Tb927.3.3560 (U-box domain containing protein, putative), Trypanosoma brucei

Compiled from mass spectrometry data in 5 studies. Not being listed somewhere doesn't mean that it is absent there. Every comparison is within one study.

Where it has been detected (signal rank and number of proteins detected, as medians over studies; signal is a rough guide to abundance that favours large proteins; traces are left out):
- bloodstream form | no. 110 of 3900 (1 study)
- cultured cells | no. 380 of 3700 (4 studies, 240 to 780)

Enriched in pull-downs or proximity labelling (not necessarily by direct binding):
- streptavidin pull-downs from Trypanosoma brucei bloodstream forms | CARP3-BirA* proximity labelling vs control | 3.5× (n=3)